Nuclear Pore complex Protein (npp-6), Caenorhabditis elegans

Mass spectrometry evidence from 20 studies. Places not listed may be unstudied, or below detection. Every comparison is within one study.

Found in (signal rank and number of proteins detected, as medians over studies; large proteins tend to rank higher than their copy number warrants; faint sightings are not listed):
- gonad: no. 850 of 2500 (1 study)
- young adult: no. 1300 of 5200 (2 studies, 1200 to 1300)
- adult worm: no. 940 of 2100 (1 study)
- whole animal: no. 1500 of 5000 (3 studies, 980 to 1600)
- larva: no. 1400 of 3300 (1 study)
- embryo: no. 1100 of 1900 (1 study)
- whole body: no. 2000 of 5100 (5 studies, 850 to 3100)
- whole organism: no. 2000 of 4800 (4 studies, 1800 to 2600)
- dauer larva: no. 1800 of 3100 (1 study)

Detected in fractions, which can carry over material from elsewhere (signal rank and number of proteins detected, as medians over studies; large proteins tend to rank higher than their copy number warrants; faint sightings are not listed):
- whole animal, insoluble fraction: no. 900 of 3900 (1 study)

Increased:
- added Sip1 vs no added chaperone — insoluble fraction of lysate from non-synchronized hsp-17 deletion Caenorhabditis elegans heated at 37 °C — 4.4-fold (n=4)

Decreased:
- adult day 5 vs adult day 1 — single whole adult Caenorhabditis elegans worms — 1.6-fold (n=11)
- added Hsp17 vs no added chaperone — soluble fraction of lysate from non-synchronized hsp-17 deletion Caenorhabditis elegans heated at 37 °C — 2.3-fold (n=4)
- daf-2(e1370) vs wild type, both at day 15 of adulthood — whole adult C. elegans worms — 1.6-fold (n=4)

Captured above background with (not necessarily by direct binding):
- Sip1 pull-down vs pre-immune serum control, at 20 °C — antiserum co-immunoprecipitations from lysate of mixed-stage Caenorhabditis elegans worms — 3.2-fold (n=3)
- Hsp16.2 pull-down vs pre-immune serum control, at 20 °C — antiserum co-immunoprecipitations from lysate of mixed-stage Caenorhabditis elegans worms — 4.7-fold (n=3)
- Sip1 pull-down vs pre-immune serum control, at 37 °C — antiserum co-immunoprecipitations from lysate of mixed-stage Caenorhabditis elegans worms — 5.1-fold (n=3)
- Hsp16.2 pull-down vs pre-immune serum control, at 37 °C — antiserum co-immunoprecipitations from lysate of mixed-stage Caenorhabditis elegans worms — 6.8-fold (n=3)

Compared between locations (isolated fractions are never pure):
- gonad vs intestine, tissue pooled from five worms — Caenorhabditis elegans — 18-fold higher (n=4)